Candida albicans Protein-transporting protein (SEC63) [A0A1D8PSM6]

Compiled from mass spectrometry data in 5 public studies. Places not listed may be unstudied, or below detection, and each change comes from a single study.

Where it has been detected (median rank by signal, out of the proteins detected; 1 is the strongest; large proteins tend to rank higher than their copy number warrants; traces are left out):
cultured cells  rank 720 of 3600 (3 studies, 380 to 960)
bone marrow-derived macrophages (Mus musculus with Candida albicans)  rank 2000 of 9300 (1 study)

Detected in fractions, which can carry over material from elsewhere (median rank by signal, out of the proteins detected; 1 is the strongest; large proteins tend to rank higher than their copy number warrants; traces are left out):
cultured cells, mitochondria  rank 330 of 2000 (1 study)